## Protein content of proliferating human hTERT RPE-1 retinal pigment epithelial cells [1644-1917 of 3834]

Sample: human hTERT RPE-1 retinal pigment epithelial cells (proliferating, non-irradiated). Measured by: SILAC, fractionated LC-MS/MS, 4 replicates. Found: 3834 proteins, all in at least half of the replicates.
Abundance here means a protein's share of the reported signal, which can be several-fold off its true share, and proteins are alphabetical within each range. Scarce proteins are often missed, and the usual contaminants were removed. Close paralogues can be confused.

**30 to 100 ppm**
  ABCD3 [P28288]
  ABCF3 [Q9NUQ8]
  ACTR10 [Q9NZ32]
  ADAMDEC1 [O15204]
  ANKRD17 [O75179]
  APPL2 [Q8NEU8]
  ARFIP1 [P53367]
  ARIH1 [Q9Y4X5]
  ARPC5 [O15511]
  ATG5 [Q9H1Y0]
  ATP1B3 [P54709]
  ATP2B1 [P20020]
  ATP6V1H [Q9UI12]
  BTF3L4 [Q96K17]
  CHMP2A [O43633]
  CMC1 [Q7Z7K0]
  CUL2 [Q13617]
  CYB5R1 [Q9UHQ9]
  EMC8 [O43402]
  ESS2 [Q96DF8]
  EXOSC10 [Q01780]
  FAM107B [Q9H098]
  GALK1 [P51570]
  GPRC5A [Q8NFJ5]
  GTF2F2 [P13984]
  GUK1 [Q16774]
  IDH3B [O43837]
  IKBIP [Q70UQ0]
  IRGQ [Q8WZA9]
  L3HYPDH [Q96EM0]
  LARP4 [Q71RC2]
  LOX [P28300]
  MCMBP [Q9BTE3]
  MEMO1 [Q9Y316]
  MET [P08581]
  MRPL39 [Q9NYK5]
  MRPS16 [Q9Y3D3]
  MTX2 [O75431]
  NCDN [Q9UBB6]
  NDUFB9 [Q9Y6M9]
  NOLC1 [Q14978]
  NOTCH2 [Q04721]
  NSDHL [Q15738]
  NUDCD1 [Q96RS6]
  NUDCD3 [Q8IVD9]
  NUP107 [P57740]
  NUP54 [Q7Z3B4]
  PACS1 [Q6VY07]
  PKN2 [Q16513]
  PPP4C [P60510]
  PRPF3 [O43395]
  PTK7 [Q13308]
  PUM3 [Q15397]
  PWP1 [Q13610]
  RAB11FIP5 [Q9BXF6]
  RABGAP1 [Q9Y3P9]
  RAD21 [O60216]
  RIMOC1 [A6NDU8]
  SDF4 [Q9BRK5]
  SF1 [Q15637]
  SLC25A22 [Q9H936]
  SNW1 [Q13573]
  SNX2 [O60749]
  SP100 [P23497]
  SPC25 [Q9HBM1]
  STRN3 [Q13033]
  STUB1 [Q9UNE7]
  SUCLG1 [P53597]
  TBC1D4 [O60343]
  TBL3 [Q12788]
  TRA2A [Q13595]
  TRIP12 [Q14669]
  UBE2M [P61081]
  UBE3C [Q15386]
  UQCRQ [O14949]
  USP10 [Q14694]
  VPS50 [Q96JG6]
  WDR74 [Q6RFH5]

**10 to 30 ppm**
  AAK1 [Q2M2I8]
  AASDHPPT [Q9NRN7]
  ABR [Q12979]
  ACAT2 [Q9BWD1]
  ADAMTSL1 [Q8N6G6]
  ADD1 [P35611]
  AK3 [Q9UIJ7]
  AKAP9 [Q99996]
  AKR7A2 [O43488]
  ALDH16A1 [Q8IZ83]
  ALDH1B1 [P30837]
  ANLN [Q9NQW6]
  ANO10 [Q9NW15]
  APP [P05067]
  APPL1 [Q9UKG1]
  ARF1/ARF3 [P84077]
  ARFGEF1 [Q9Y6D6]
  ARHGAP35 [Q9NRY4]
  ARHGEF7 [Q14155]
  ASCC3 [Q8N3C0]
  ATAD1 [Q8NBU5]
  ATP5F1C [P36542]
  ATP5MF [P56134]
  ATXN2 [Q99700]
  AUP1 [Q9Y679]
  BLVRA [P53004]
  BLVRB [P30043]
  BTAF1 [O14981]
  BTF3 [P20290]
  C11orf68 [Q9H3H3]
  CC2D1A [Q6P1N0]
  CCAR1 [Q8IX12]
  CCDC124 [Q96CT7]
  CCDC80 [Q76M96]
  CCDC9B [Q6ZUT6]
  CD109 [Q6YHK3]
  CD47 [Q08722]
  CDC16 [Q13042]
  CHERP [Q8IWX8]
  CLGN [O14967]
  CLTB [P09497]
  COMMD9 [Q9P000]
  COPG2 [Q9UBF2]
  CORO1B [Q9BR76]
  CPNE1 [Q99829]
  CPSF1 [Q10570]
  CTSZ [Q9UBR2]
  DCAF7 [P61962]
  DDX20 [Q9UHI6]
  DERA [Q9Y315]
  DGKA [P23743]
  DUSP3 [P51452]
  DYSF [O75923]
  EBNA1BP2 [Q99848]
  EDIL3 [O43854]
  EHD4 [Q9H223]
  EIF2B3 [Q9NR50]
  EIF2B4 [Q9UI10]
  ENDOD1 [O94919]
  EPS15 [P42566]
  EXOSC1 [Q9Y3B2]
  EXOSC9 [Q06265]
  FAHD2A/FAHD2B [Q96GK7]
  FAM50A [Q14320]
  FCHO1 [O14526]
  FHOD1 [Q9Y613]
  FKBP9 [O95302]
  FNDC3A [Q9Y2H6]
  GLIPR2 [Q9H4G4]
  GMPR2 [Q9P2T1]
  GNPDA2 [Q8TDQ7]
  GPX4 [P36969]
  GREM1 [O60565]
  GSDME [O60443]
  GTF2E2 [P29084]
  H1-10 [Q92522]
  HEATR1 [Q9H583]
  HEBP2 [Q9Y5Z4]
  HOMER3 [Q9NSC5]
  IFI16 [Q16666]
  IGF2BP2 [Q9Y6M1]
  ITPR3 [Q14573]
  KANK2 [Q63ZY3]
  KHDRBS1 [Q07666]
  KIF20A [O95235]
  KIF4A [O95239]
  KPNA2 [P52292]
  LARP4B [Q92615]
  LBR [Q14739]
  LEMD3 [Q9Y2U8]
  LIN7C/LIN7A [Q9NUP9]
  MCRIP1 [C9JLW8]
  MESD [Q14696]
  MFN2 [O95140]
  MIA2 [Q96PC5]
  MRPL50 [Q8N5N7]
  MTCH2 [Q9Y6C9]
  MTMR6 [Q9Y217]
  NAPG [Q99747]
  NCAPH [Q15003]
  NCLN [Q969V3]
  NDC80 [O14777]
  NDUFA13 [Q9P0J0]
  NDUFS5 [O43920]
  NDUFV3 [P56181]
  NECAP1 [Q8NC96]
  NELFE [P18615]
  NENF [Q9UMX5]
  NHP2 [Q9NX24]
  NLN [Q9BYT8]
  NUFIP2 [Q7Z417]
  NUP153 [P49790]
  OXCT1 [P55809]
  PBXIP1 [Q96AQ6]
  PCYOX1 [Q9UHG3]
  PDZD11 [Q5EBL8]
  PHF5A [Q7RTV0]
  PHLDB1 [Q86UU1]
  PIR [O00625]
  PLAUR [Q03405]
  PMM2 [O15305]
  POLDIP2 [Q9Y2S7]
  POLR1A [O95602]
  POLR1G [O15446]
  POLR2H [P52434]
  POR [P16435]
  PPFIA1 [Q13136]
  PPM1F [P49593]
  PPP1R9B [Q96SB3]
  PRKAG1 [P54619]
  PRP4K [Q13523]
  PSMB8 [P28062]
  PSMD5 [Q16401]
  PSME3 [P61289]
  PSMG1 [O95456]
  PTK2 [Q05397]
  PWP2 [Q15269]
  PXDN [Q92626]
  RAB5B [P61020]
  RAD23B [P54727]
  RAE1 [P78406]
  RBM17 [Q96I25]
  RBM39 [Q14498]
  RIC8A [Q9NPQ8]
  RIN1 [Q13671]
  RPE [Q96AT9]
  RPF2 [Q9H7B2]
  RPL37A [P61513]
  RPS6KA3 [P51812]
  RTCA [O00442]
  SH3GLB1 [Q9Y371]
  SHC1 [P29353]
  SKIC2 [Q15477]
  SLC12A4 [Q9UP95]
  SLC16A1 [P53985]
  SLC30A7 [Q8NEW0]
  SMAP [O00193]
  SMARCA1 [P28370]
  SNCA [P37840]
  SNRNP70 [P08621]
  SNX5 [Q9Y5X3]
  SPCS1 [Q9Y6A9]
  SRC [P12931]
  SRSF11 [Q05519]
  SRSF9 [Q13242]
  STAT6 [P42226]
  STRN [O43815]
  SUPT6H [Q7KZ85]
  SYPL1 [Q16563]
  TACC1 [O75410]
  TBCE [Q15813]
  THOC1 [Q96FV9]
  THUMPD1 [Q9NXG2]
  TIAL1 [Q01085]
  TIMM9 [Q9Y5J7]
  TIPRL [O75663]
  TMEM214 [Q6NUQ4]
  TMEM43 [Q9BTV4]
  TOP2B [Q02880]
  TP53I3 [Q53FA7]
  TPMT [P51580]
  TRAM1 [Q15629]
  TRMT112 [Q9UI30]
  TSG101 [Q99816]
  TSPO [P30536]
  TST [Q16762]
  TUBB3 [Q13509]
  UBE2Z [Q9H832]
  WBP11 [Q9Y2W2]
  WDR18 [Q9BV38]
  WDR36 [Q8NI36]
  WDR44 [Q5JSH3]
  XPO5 [Q9HAV4]
  YKT6 [O15498]
  ZFR [Q96KR1]
  ZRANB2 [O95218]